== PA5505, Probable TonB-dependent receptor, Pseudomonas aeruginosa ==

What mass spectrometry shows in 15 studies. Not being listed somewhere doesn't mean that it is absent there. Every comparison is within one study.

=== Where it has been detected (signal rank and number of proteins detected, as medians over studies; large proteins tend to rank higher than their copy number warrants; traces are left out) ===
* cultured cells [#590 of 3100 (8 studies, middle half 350 to 890)]
* intracellular in epithelial cells (Pseudomonas aeruginosa with Homo sapiens) [#800 of 4200 (1 study)]
* cultured cells (Pseudomonas aeruginosa with Pseudomonas phage phiKZ) [#800 of 3000 (2 studies, 430 to 1200)]
* cultured cells (Pseudomonas aeruginosa with Pseudomonas phage WCHPA-P1) [#1600 of 3400 (1 study)]

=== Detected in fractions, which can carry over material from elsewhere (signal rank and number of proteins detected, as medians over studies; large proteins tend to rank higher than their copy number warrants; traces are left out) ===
* cultured cells, culture medium [#70 of 520 (2 studies, 25 to 120)]
* cultured cells, cell surface [#120 of 930 (1 study)]
* cultured cells, soluble fraction [#200 of 2200 (1 study)]

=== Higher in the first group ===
* Pseudomonas aeruginosa clinical isolate LESB58 grown in cation-adjusted Mueller-Hinton broth | hydrogen peroxide (2 h) vs untreated 2 h control | 2.5-fold (n=4)
* Pseudomonas aeruginosa PAO1 cells | 10 µM D3 vs DMSO | 1.5-fold (n=4)

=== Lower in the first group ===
* Pseudomonas aeruginosa clinical isolate LESB58 grown in cation-adjusted Mueller-Hinton broth | aztreonam (4 h) vs untreated 4 h control | 9-fold (n=4)
* Pseudomonas aeruginosa clinical isolate LESB58 grown in cation-adjusted Mueller-Hinton broth | carbenicillin (4 h) vs untreated 4 h control | 4.4-fold (n=4)
* Pseudomonas aeruginosa clinical isolate LESB58 grown in cation-adjusted Mueller-Hinton broth | piperacillin (4 h) vs untreated 4 h control | 14-fold (n=4)
* Pseudomonas aeruginosa cultured in LB medium to early stationary phase | oxaborole-resistant mutant 7 vs wild type | 1.7-fold (n=4)

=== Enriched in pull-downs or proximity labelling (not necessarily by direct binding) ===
* probe-labelled, biotin-enriched proteins from Pseudomonas aeruginosa PAO1 cells | heme probe IW02 vs DMSO | 2.5-fold (n=4)